ptgr2 Prostaglandin reductase 2, Danio rerio

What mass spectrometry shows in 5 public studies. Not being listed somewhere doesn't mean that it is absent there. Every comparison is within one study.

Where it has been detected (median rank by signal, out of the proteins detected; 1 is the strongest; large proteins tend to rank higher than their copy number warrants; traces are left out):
- liver  rank 2000 of 5200 (1 study)
- ventricle  rank 2300 of 5000 (1 study)
- atrium  rank 2500 of 5300 (1 study)
- sperm  rank 2700 of 4700 (1 study)
- PAC2 cells  rank 3400 of 6400 (1 study)
- larval trunk  rank 4000 of 6800 (1 study)

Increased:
- day 14 (stationary phase) vs day 8 (exponential phase) — zebrafish PAC2 embryonic cell line cultured cells — 1.9-fold (n=4)
- day 28 (late stationary phase) vs day 4 (early exponential phase) — zebrafish PAC2 embryonic cell line cultured cells — 3.1-fold (n=3)
- day 18 (early stationary phase) vs day 7 (mid-exponential phase) — zebrafish PAC2 embryonic cell line cultured cells — 2.7-fold (n=3)